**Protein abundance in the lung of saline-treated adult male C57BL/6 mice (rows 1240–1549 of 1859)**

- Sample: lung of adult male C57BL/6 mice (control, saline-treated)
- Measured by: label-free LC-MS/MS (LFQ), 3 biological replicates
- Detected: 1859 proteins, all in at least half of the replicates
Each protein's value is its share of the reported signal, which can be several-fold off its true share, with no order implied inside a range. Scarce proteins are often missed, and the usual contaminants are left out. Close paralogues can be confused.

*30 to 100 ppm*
{"Gene": "Abcf2", "Description": "ATP-binding cassette sub-family F member 2"}
{"Gene": "Ablim1", "Description": "Actin-binding LIM protein 1"}
{"Gene": "Acaa1a/Acaa1b", "Description": "3-ketoacyl-CoA thiolase A, peroxisomal"}
{"Gene": "Acaca", "Description": "Acetyl-CoA carboxylase 1"}
{"Gene": "Acad9", "Description": "Complex I assembly factor ACAD9, mitochondrial"}
{"Gene": "Acads", "Description": "Short-chain specific acyl-CoA dehydrogenase, mitochondrial"}
{"Gene": "Acot9/Acot10", "Description": "Acyl-coenzyme A thioesterase 9, mitochondrial"}
{"Gene": "Acsl4", "Description": "Long-chain-fatty-acid--CoA ligase 4"}
{"Gene": "Acyp2", "Description": "Acylphosphatase-2"}
{"Gene": "Adam10", "Description": "Disintegrin and metalloproteinase domain-containing protein 10"}
{"Gene": "Adgre5", "Description": "Adhesion G protein-coupled receptor E5"}
{"Gene": "Adss2", "Description": "Adenylosuccinate synthetase isozyme 2"}
{"Gene": "Agrn", "Description": "Agrin"}
{"Gene": "Ahnak2", "Description": "AHNAK nucleoprotein 2"}
{"Gene": "Aimp2", "Description": "Aminoacyl tRNA synthase complex-interacting multifunctional protein 2"}
{"Gene": "Ankfy1", "Description": "Rabankyrin-5"}
{"Gene": "Anp32b", "Description": "Acidic leucine-rich nuclear phosphoprotein 32 family member B"}
{"Gene": "Anp32e", "Description": "Acidic leucine-rich nuclear phosphoprotein 32 family member E"}
{"Gene": "Apex1", "Description": "DNA repair nuclease/redox regulator APEX1"}
{"Gene": "Aprt", "Description": "Adenine phosphoribosyltransferase"}
{"Gene": "Arf6", "Description": "ADP-ribosylation factor 6"}
{"Gene": "Arhgef1", "Description": "Rho guanine nucleotide exchange factor 1"}
{"Gene": "Arhgef7", "Description": "Rho guanine nucleotide exchange factor 7"}
{"Gene": "Arl1", "Description": "ADP-ribosylation factor-like protein 1"}
{"Gene": "Arl3", "Description": "ADP-ribosylation factor-like protein 3"}
{"Gene": "Arpc1a", "Description": "Actin-related protein 2/3 complex subunit 1A"}
{"Gene": "Asl", "Description": "Argininosuccinate lyase"}
{"Gene": "Asph", "Description": "Aspartyl/asparaginyl beta-hydroxylase"}
{"Gene": "Aspn", "Description": "Asporin"}
{"Gene": "Atg7", "Description": "Ubiquitin-like modifier-activating enzyme ATG7"}
{"Gene": "Atp6v1g1", "Description": "V-type proton ATPase subunit G 1"}
{"Gene": "Atp6v1h", "Description": "V-type proton ATPase subunit H"}
{"Gene": "Atp8a1", "Description": "Phospholipid-transporting ATPase IA"}
{"Gene": "Atxn10", "Description": "Ataxin-10"}
{"Gene": "Bcat2", "Description": "Branched-chain-amino-acid aminotransferase, mitochondrial"}
{"Gene": "Blmh", "Description": "Bleomycin hydrolase"}
{"Gene": "Bsg", "Description": "Basigin"}
{"Gene": "C1qbp", "Description": "Complement component 1 Q subcomponent-binding protein, mitochondrial"}
{"Gene": "Cacybp", "Description": "Calcyclin-binding protein"}
{"Gene": "Camp", "Description": "Cathelicidin antimicrobial peptide"}
{"Gene": "Caprin1", "Description": "Caprin-1"}
{"Gene": "Cbx3", "Description": "Chromobox protein homolog 3"}
{"Gene": "Cd38", "Description": "ADP-ribosyl cyclase/cyclic ADP-ribose hydrolase 1"}
{"Gene": "Cd82", "Description": "CD82 antigen"}
{"Gene": "Cdc42bpb", "Description": "Serine/threonine-protein kinase MRCK beta"}
{"Gene": "Cenpv", "Description": "Centromere protein V"}
{"Gene": "Cfh", "Description": "Complement factor H"}
{"Gene": "Cfl2", "Description": "Cofilin-2"}
{"Gene": "Chi3l1", "Description": "Chitinase-3-like protein 1"}
{"Gene": "Chmp2a", "Description": "Charged multivesicular body protein 2a"}
{"Gene": "Chmp6", "Description": "Charged multivesicular body protein 6"}
{"Gene": "Ckmt1", "Description": "Creatine kinase U-type, mitochondrial"}
{"Gene": "Clip1", "Description": "CAP-Gly domain-containing linker protein 1"}
{"Gene": "Cmpk2", "Description": "UMP-CMP kinase 2, mitochondrial"}
{"Gene": "Cnn3", "Description": "Calponin-3"}
{"Gene": "Col14a1", "Description": "Collagen alpha-1(XIV) chain"}
{"Gene": "Cops4", "Description": "COP9 signalosome complex subunit 4"}
{"Gene": "Cox6b1", "Description": "Cytochrome c oxidase subunit 6B1"}
{"Gene": "Cpne3", "Description": "Copine-3"}
{"Gene": "Cpq", "Description": "Carboxypeptidase Q"}
{"Gene": "Cpt1a", "Description": "Carnitine O-palmitoyltransferase 1, liver isoform"}
{"Gene": "Cpt2", "Description": "Carnitine O-palmitoyltransferase 2, mitochondrial"}
{"Gene": "Crat", "Description": "Carnitine O-acetyltransferase"}
{"Gene": "Crk", "Description": "Adapter molecule crk"}
{"Gene": "Csde1", "Description": "Cold shock domain-containing protein E1"}
{"Gene": "Csk", "Description": "Tyrosine-protein kinase CSK"}
{"Gene": "Ctbp1", "Description": "C-terminal-binding protein 1"}
{"Gene": "Ctbp2", "Description": "C-terminal-binding protein 2"}
{"Gene": "Cxadr", "Description": "Coxsackievirus and adenovirus receptor homolog"}
{"Gene": "Cyp2s1", "Description": "Cytochrome P450 2S1"}
{"Gene": "Dad1", "Description": "Dolichyl-diphosphooligosaccharide--protein glycosyltransferase subunit DAD1"}
{"Gene": "Dbnl", "Description": "Drebrin-like protein"}
{"Gene": "Dcps", "Description": "m7GpppX diphosphatase"}
{"Gene": "Dctn1", "Description": "Dynactin subunit 1"}
{"Gene": "Ddx19a", "Description": "ATP-dependent RNA helicase DDX19A"}
{"Gene": "Ddx6", "Description": "Probable ATP-dependent RNA helicase DDX6"}
{"Gene": "Dhrs7", "Description": "Dehydrogenase/reductase SDR family member 7"}
{"Gene": "Dhx15", "Description": "ATP-dependent RNA helicase DHX15"}
{"Gene": "Diaph1", "Description": "Protein diaphanous homolog 1"}
{"Gene": "Dkc1", "Description": "H/ACA ribonucleoprotein complex subunit DKC1"}
{"Gene": "Dnajb11", "Description": "DnaJ homolog subfamily B member 11"}
{"Gene": "Dnajb4", "Description": "DnaJ homolog subfamily B member 4"}
{"Gene": "Dpm1", "Description": "Dolichol-phosphate mannosyltransferase subunit 1"}
{"Gene": "Dynlrb1", "Description": "Dynein light chain roadblock-type 1"}
{"Gene": "Eftud2", "Description": "116 kDa U5 small nuclear ribonucleoprotein component"}
{"Gene": "Eif3b", "Description": "Eukaryotic translation initiation factor 3 subunit B"}
{"Gene": "Eif3h", "Description": "Eukaryotic translation initiation factor 3 subunit H"}
{"Gene": "Eif3i", "Description": "Eukaryotic translation initiation factor 3 subunit I"}
{"Gene": "Eif3m", "Description": "Eukaryotic translation initiation factor 3 subunit M"}
{"Gene": "Eif4a2", "Description": "Eukaryotic initiation factor 4A-II"}
{"Gene": "Eif4g1", "Description": "Eukaryotic translation initiation factor 4 gamma 1"}
{"Gene": "Elovl1", "Description": "Very long chain fatty acid elongase 1"}
{"Gene": "Eng", "Description": "Endoglin"}
{"Gene": "Eno3", "Description": "Beta-enolase"}
{"Gene": "Epn2", "Description": "Epsin-2"}
{"Gene": "Eps15", "Description": "Epidermal growth factor receptor substrate 15"}
{"Gene": "Erap1", "Description": "Endoplasmic reticulum aminopeptidase 1"}
{"Gene": "Etf1", "Description": "Eukaryotic peptide chain release factor subunit 1"}
{"Gene": "Fah", "Description": "Fumarylacetoacetase"}
{"Gene": "Farp1", "Description": "FERM, ARHGEF and pleckstrin domain-containing protein 1"}
{"Gene": "Farsa", "Description": "Phenylalanine--tRNA ligase alpha subunit"}
{"Gene": "Farsb", "Description": "Phenylalanine--tRNA ligase beta subunit"}
{"Gene": "Fbln1", "Description": "Fibulin-1"}
{"Gene": "Fgf1", "Description": "Fibroblast growth factor 1"}
{"Gene": "Fkbp5", "Description": "Peptidyl-prolyl cis-trans isomerase FKBP5"}
{"Gene": "Flii", "Description": "Protein flightless-1 homolog"}
{"Gene": "Fnta", "Description": "Protein farnesyltransferase/geranylgeranyltransferase type-1 subunit alpha"}
{"Gene": "G3bp1", "Description": "Ras GTPase-activating protein-binding protein 1"}
{"Gene": "Gart", "Description": "Trifunctional purine biosynthetic protein adenosine-3"}
{"Gene": "Gbp2", "Description": "Guanylate-binding protein 2"}
{"Gene": "Gcn1", "Description": "Stalled ribosome sensor GCN1"}
{"Gene": "Gda", "Description": "Guanine deaminase"}
{"Gene": "Get3", "Description": "ATPase GET3"}
{"Gene": "Gls", "Description": "Glutaminase kidney isoform, mitochondrial"}
{"Gene": "Gltp", "Description": "Glycolipid transfer protein"}
{"Gene": "Gna13", "Description": "Guanine nucleotide-binding protein subunit alpha-13"}
{"Gene": "Gps1", "Description": "COP9 signalosome complex subunit 1"}
{"Gene": "Gsk3b", "Description": "Glycogen synthase kinase-3 beta"}
{"Gene": "Guk1", "Description": "Guanylate kinase"}
{"Gene": "Hars1", "Description": "Histidine--tRNA ligase, cytoplasmic"}
{"Gene": "Hdac1", "Description": "Histone deacetylase 1"}
{"Gene": "Hexb", "Description": "Beta-hexosaminidase subunit beta"}
{"Gene": "Hint2", "Description": "Adenosine 5'-monophosphoramidase HINT2"}
{"Gene": "Hip1", "Description": "Huntingtin-interacting protein 1"}
{"Gene": "Hspa2", "Description": "Heat shock-related 70 kDa protein 2"}
{"Gene": "Hspa4l", "Description": "Heat shock 70 kDa protein 4L"}
{"Gene": "Iars2", "Description": "Isoleucine--tRNA ligase, mitochondrial"}
{"Gene": "Ide", "Description": "Insulin-degrading enzyme"}
{"Gene": "Ifi47", "Description": "GTP-binding protein"}
{"Gene": "Ighg2b", "Description": "Immunoglobulin heavy constant gamma 2B"}
{"Gene": "Impdh2", "Description": "Inosine-5'-monophosphate dehydrogenase 2"}
{"Gene": "Irgm1", "Description": "Immunity-related GTPase family M protein 1"}
{"Gene": "Itga2b", "Description": "Integrin alpha-IIb"}
{"Gene": "Itga6", "Description": "Integrin alpha-6"}
{"Gene": "Itih1", "Description": "Inter-alpha-trypsin inhibitor heavy chain H1"}
{"Gene": "Itih2", "Description": "Inter-alpha-trypsin inhibitor heavy chain H2"}
{"Gene": "Kctd12", "Description": "BTB/POZ domain-containing protein KCTD12"}
{"Gene": "Klc1", "Description": "Kinesin light chain 1"}
{"Gene": "Kpna4", "Description": "Importin subunit alpha-3"}
{"Gene": "Lima1", "Description": "LIM domain and actin-binding protein 1"}
{"Gene": "Lmf2", "Description": "Lipase maturation factor 2"}
{"Gene": "Lrba", "Description": "Lipopolysaccharide-responsive and beige-like anchor protein"}
{"Gene": "Lrpprc", "Description": "Leucine-rich PPR motif-containing protein, mitochondrial"}
{"Gene": "Lsm4", "Description": "U6 snRNA-associated Sm-like protein LSm4"}
{"Gene": "Lsm8", "Description": "U6 snRNA-associated Sm-like protein LSm8"}
{"Gene": "Luc7l2", "Description": "Putative RNA-binding protein Luc7-like 2"}
{"Gene": "Macrod1", "Description": "ADP-ribose glycohydrolase MACROD1"}
{"Gene": "Manf", "Description": "Mesencephalic astrocyte-derived neurotrophic factor"}
{"Gene": "Map4k4", "Description": "Mitogen-activated protein kinase kinase kinase kinase 4"}
{"Gene": "Map7d1", "Description": "MAP7 domain-containing protein 1"}
{"Gene": "Mapre3", "Description": "Microtubule-associated protein RP/EB family member 3"}
{"Gene": "Mat2a", "Description": "S-adenosylmethionine synthase isoform type-2"}
{"Gene": "Mat2b", "Description": "Methionine adenosyltransferase 2 subunit beta"}
{"Gene": "Matr3", "Description": "Matrin-3"}
{"Gene": "Mcu", "Description": "Calcium uniporter protein, mitochondrial"}
{"Gene": "Me2/Me3", "Description": "NAD-dependent malic enzyme, mitochondrial"}
{"Gene": "Mfge8", "Description": "Lactadherin"}
{"Gene": "Mgst3", "Description": "Glutathione S-transferase 3, mitochondrial"}
{"Gene": "Misp3", "Description": "MISP family member 3"}
{"Gene": "Mlec", "Description": "Malectin"}
{"Gene": "Mmut", "Description": "Methylmalonyl-CoA mutase, mitochondrial"}
{"Gene": "Mpdu1", "Description": "Mannose-P-dolichol utilization defect 1 protein"}
{"Gene": "Mpo", "Description": "Myeloperoxidase"}
{"Gene": "Msra", "Description": "Mitochondrial peptide methionine sulfoxide reductase"}
{"Gene": "Mtdh", "Description": "Protein LYRIC"}
{"Gene": "Mycbp", "Description": "c-Myc-binding protein"}
{"Gene": "Mydgf", "Description": "Myeloid-derived growth factor"}
{"Gene": "Myef2", "Description": "Myelin expression factor 2"}
{"Gene": "Myzap", "Description": "Myocardial zonula adherens protein"}
{"Gene": "Naga", "Description": "Alpha-N-acetylgalactosaminidase"}
{"Gene": "Nagk", "Description": "N-acetyl-D-glucosamine kinase"}
{"Gene": "Napa", "Description": "Alpha-soluble NSF attachment protein"}
{"Gene": "Ncald", "Description": "Neurocalcin-delta"}
{"Gene": "Nceh1", "Description": "Neutral cholesterol ester hydrolase 1"}
{"Gene": "Ncstn", "Description": "Nicastrin"}
{"Gene": "Ndrg2", "Description": "Protein NDRG2"}
{"Gene": "Ndufab1", "Description": "Acyl carrier protein, mitochondrial"}
{"Gene": "Ndufb5", "Description": "NADH dehydrogenase [ubiquinone] 1 beta subcomplex subunit 5, mitochondrial"}
{"Gene": "Ndufs3", "Description": "NADH dehydrogenase [ubiquinone] iron-sulfur protein 3, mitochondrial"}
{"Gene": "Ndufs7", "Description": "NADH dehydrogenase [ubiquinone] iron-sulfur protein 7, mitochondrial"}
{"Gene": "Nedd4", "Description": "E3 ubiquitin-protein ligase NEDD4"}
{"Gene": "Nes", "Description": "Nestin"}
{"Gene": "Nfib", "Description": "Nuclear factor 1 B-type"}
{"Gene": "Nfkb2", "Description": "Nuclear factor NF-kappa-B p100 subunit"}
{"Gene": "Nit1", "Description": "Deaminated glutathione amidase"}
{"Gene": "Nme3", "Description": "Nucleoside diphosphate kinase 3"}
{"Gene": "Nop56", "Description": "Nucleolar protein 56"}
{"Gene": "Nqo2", "Description": "Ribosyldihydronicotinamide dehydrogenase [quinone]"}
{"Gene": "Nras", "Description": "GTPase NRas"}
{"Gene": "Nucb2", "Description": "Nucleobindin-2"}
{"Gene": "Numa1", "Description": "Nuclear mitotic apparatus protein 1"}
{"Gene": "Numb", "Description": "Protein numb homolog"}
{"Gene": "Ocln", "Description": "Occludin"}
{"Gene": "Ola1", "Description": "Obg-like ATPase 1"}
{"Gene": "Osbpl9", "Description": "Oxysterol-binding protein-related protein 9"}
{"Gene": "Oxsr1", "Description": "Serine/threonine-protein kinase OSR1"}
{"Gene": "Pabpn1", "Description": "Polyadenylate-binding protein 2"}
{"Gene": "Pald1", "Description": "Paladin"}
{"Gene": "Parvb", "Description": "Beta-parvin"}
{"Gene": "Pccb", "Description": "Propionyl-CoA carboxylase beta chain, mitochondrial"}
{"Gene": "Pcdh1", "Description": "Protocadherin 1"}
{"Gene": "Pck2", "Description": "Phosphoenolpyruvate carboxykinase [GTP], mitochondrial"}
{"Gene": "Pdcd6", "Description": "Programmed cell death protein 6"}
{"Gene": "Pdhx", "Description": "Pyruvate dehydrogenase protein X component, mitochondrial"}
{"Gene": "Pdlim7", "Description": "PDZ and LIM domain protein 7"}
{"Gene": "Pdxdc1", "Description": "Pyridoxal-dependent decarboxylase domain-containing protein 1"}
{"Gene": "Pdxk", "Description": "Pyridoxal kinase"}
{"Gene": "Pef1", "Description": "Peflin"}
{"Gene": "Pepd", "Description": "Xaa-Pro dipeptidase"}
{"Gene": "Pfkl", "Description": "ATP-dependent 6-phosphofructokinase, liver type"}
{"Gene": "Pkn1", "Description": "Serine/threonine-protein kinase N1"}
{"Gene": "Pon2", "Description": "Serum paraoxonase/arylesterase 2"}
{"Gene": "Ppa2", "Description": "Inorganic pyrophosphatase 2, mitochondrial"}
{"Gene": "Ppm1f", "Description": "Protein phosphatase 1F"}
{"Gene": "Ppp1cb", "Description": "Serine/threonine-protein phosphatase PP1-beta catalytic subunit"}
{"Gene": "Ppp1r12b", "Description": "Protein phosphatase 1 regulatory subunit 12B"}
{"Gene": "Ppp1r7", "Description": "Protein phosphatase 1 regulatory subunit 7"}
{"Gene": "Ppp2r2a/Ppp2r2d", "Description": "Serine/threonine-protein phosphatase 2A 55 kDa regulatory subunit B alpha isoform"}
{"Gene": "Ppp2r5a", "Description": "Serine/threonine-protein phosphatase 2A 56 kDa regulatory subunit alpha isoform"}
{"Gene": "Prkca", "Description": "Protein kinase C alpha type"}
{"Gene": "Prxl2a", "Description": "Peroxiredoxin-like 2A"}
{"Gene": "Psmd11", "Description": "26S proteasome non-ATPase regulatory subunit 11"}
{"Gene": "Psmd7", "Description": "26S proteasome non-ATPase regulatory subunit 7"}
{"Gene": "Ptk2", "Description": "Focal adhesion kinase 1"}
{"Gene": "Ptpn11", "Description": "Tyrosine-protein phosphatase non-receptor type 11"}
{"Gene": "Ptpn6", "Description": "Tyrosine-protein phosphatase non-receptor type 6"}
{"Gene": "Pycr2/Pycr1", "Description": "Pyrroline-5-carboxylate reductase 2"}
{"Gene": "Q91V76", "Description": "Ester hydrolase C11orf54 homolog"}
{"Gene": "Qars1", "Description": "Glutamine--tRNA ligase"}
{"Gene": "QNG1", "Description": "Queuosine 5'-phosphate N-glycosylase/hydrolase"}
{"Gene": "Rab12", "Description": "Ras-related protein Rab-12"}
{"Gene": "Rab27a", "Description": "Ras-related protein Rab-27A"}
{"Gene": "Rab3d", "Description": "Ras-related protein Rab-3D"}
{"Gene": "Rai14", "Description": "Ankycorbin"}
{"Gene": "Rap1gds1", "Description": "Rap1 GTPase-GDP dissociation stimulator 1"}
{"Gene": "Rbm39", "Description": "RNA-binding protein 39"}
{"Gene": "Rcc2", "Description": "Protein RCC2"}
{"Gene": "Rcn1", "Description": "Reticulocalbin-1"}
{"Gene": "Rdh11", "Description": "Retinol dehydrogenase 11"}
{"Gene": "Ripor1", "Description": "Rho family-interacting cell polarization regulator 1"}
{"Gene": "Rock2", "Description": "Rho-associated protein kinase 2"}
{"Gene": "Rtcb", "Description": "RNA-splicing ligase RtcB homolog"}
{"Gene": "Sae1", "Description": "SUMO-activating enzyme subunit 1"}
{"Gene": "Samm50", "Description": "Sorting and assembly machinery component 50 homolog"}
{"Gene": "Sarg", "Description": "Specifically androgen-regulated gene protein"}
{"Gene": "Sdhc", "Description": "Succinate dehydrogenase cytochrome b560 subunit, mitochondrial"}
{"Gene": "Sec24c", "Description": "SEC24 homolog C, COPII coat complex component"}
{"Gene": "Serping1", "Description": "Plasma protease C1 inhibitor"}
{"Gene": "Sf1", "Description": "Splicing factor 1"}
{"Gene": "Sf3b1", "Description": "Splicing factor 3B subunit 1"}
{"Gene": "Sf3b2", "Description": "Splicing factor 3B subunit 2"}
{"Gene": "Sftpc", "Description": "Surfactant protein C"}
{"Gene": "Shank3", "Description": "SH3 and multiple ankyrin repeat domains protein 3"}
{"Gene": "Sirt2", "Description": "NAD-dependent protein deacetylase sirtuin-2"}
{"Gene": "Slk", "Description": "STE20-like serine/threonine-protein kinase"}
{"Gene": "Slmap", "Description": "Sarcolemmal membrane-associated protein"}
{"Gene": "Smarcb1", "Description": "SWI/SNF-related matrix-associated actin-dependent regulator of chromatin subfamily B member 1"}
{"Gene": "Snrnp200", "Description": "U5 small nuclear ribonucleoprotein 200 kDa helicase"}
{"Gene": "Snrpa1", "Description": "U2 small nuclear ribonucleoprotein A'"}
{"Gene": "Snrpd1", "Description": "Small nuclear ribonucleoprotein Sm D1"}
{"Gene": "Snx9", "Description": "Sorting nexin-9"}
{"Gene": "Soat1", "Description": "Sterol O-acyltransferase 1"}
{"Gene": "Sorbs1", "Description": "Sorbin and SH3 domain-containing protein 1"}
{"Gene": "Spag9", "Description": "C-Jun-amino-terminal kinase-interacting protein 4"}
{"Gene": "Spcs3", "Description": "Signal peptidase complex subunit 3"}
{"Gene": "Spon1", "Description": "Spondin-1"}
{"Gene": "Srprb", "Description": "Signal recognition particle receptor subunit beta"}
{"Gene": "Srrt", "Description": "Serrate RNA effector molecule homolog"}
{"Gene": "Ssr1", "Description": "Translocon-associated protein subunit alpha"}
{"Gene": "Stat1", "Description": "Signal transducer and activator of transcription 1"}
{"Gene": "Stat3", "Description": "Signal transducer and activator of transcription 3"}
{"Gene": "Stim1", "Description": "Stromal interaction molecule 1"}
{"Gene": "Stoml2", "Description": "Stomatin-like protein 2, mitochondrial"}
{"Gene": "Stt3b", "Description": "Dolichyl-diphosphooligosaccharide--protein glycosyltransferase subunit STT3B"}
{"Gene": "Sun2", "Description": "SUN domain-containing protein 2"}
{"Gene": "Svil", "Description": "Supervillin"}
{"Gene": "Swap70", "Description": "Switch-associated protein 70"}
{"Gene": "Synm", "Description": "Synemin"}
{"Gene": "Taok3/Taok1", "Description": "Serine/threonine-protein kinase TAO3"}
{"Gene": "Tap1", "Description": "Antigen peptide transporter 1"}
{"Gene": "Tap2", "Description": "Antigen peptide transporter 2"}
{"Gene": "Tbcb", "Description": "Tubulin-folding cofactor B"}
{"Gene": "Thop1", "Description": "Thimet oligopeptidase"}
{"Gene": "Timm44", "Description": "Mitochondrial import inner membrane translocase subunit TIM44"}
{"Gene": "Tmed2", "Description": "Transmembrane emp24 domain-containing protein 2"}
{"Gene": "Tmem205", "Description": "Transmembrane protein 205"}
{"Gene": "Tnks1bp1", "Description": "182 kDa tankyrase-1-binding protein"}
{"Gene": "Tnpo1/Tnpo2", "Description": "Transportin-1"}
{"Gene": "Tns2", "Description": "Tensin-2"}
{"Gene": "Tomm70", "Description": "Mitochondrial import receptor subunit TOM70"}
{"Gene": "Tor1aip1", "Description": "Torsin-1A-interacting protein 1"}
{"Gene": "Tpd52", "Description": "Tumor protein D52"}
{"Gene": "Trap1", "Description": "Heat shock protein 75 kDa, mitochondrial"}
{"Gene": "Trappc6b", "Description": "Trafficking protein particle complex subunit 6B"}
{"Gene": "Trim25", "Description": "E3 ubiquitin/ISG15 ligase TRIM25"}
{"Gene": "Trip10", "Description": "Cdc42-interacting protein 4"}
{"Gene": "Tubb1", "Description": "Tubulin beta-1 chain"}
{"Gene": "Uba3", "Description": "NEDD8-activating enzyme E1 catalytic subunit"}
{"Gene": "Ube2m", "Description": "NEDD8-conjugating enzyme Ubc12"}
{"Gene": "Ubr4", "Description": "E3 ubiquitin-protein ligase UBR4"}
{"Gene": "Uchl3/Uchl4", "Description": "Ubiquitin carboxyl-terminal hydrolase isozyme L3"}
{"Gene": "Ufc1", "Description": "Ubiquitin-fold modifier-conjugating enzyme 1"}
{"Gene": "Upf1", "Description": "Regulator of nonsense transcripts 1"}
{"Gene": "Vapa", "Description": "Vesicle-associated membrane protein-associated protein A"}
{"Gene": "Vasp", "Description": "Vasodilator-stimulated phosphoprotein"}
{"Gene": "Vps36", "Description": "Vacuolar protein-sorting-associated protein 36"}
{"Gene": "Vtn", "Description": "Vitronectin"}
{"Gene": "Xpo1", "Description": "Exportin-1"}
{"Gene": "Yars1", "Description": "Tyrosine--tRNA ligase, cytoplasmic"}
{"Gene": "Zmpste24", "Description": "CAAX prenyl protease 1 homolog"}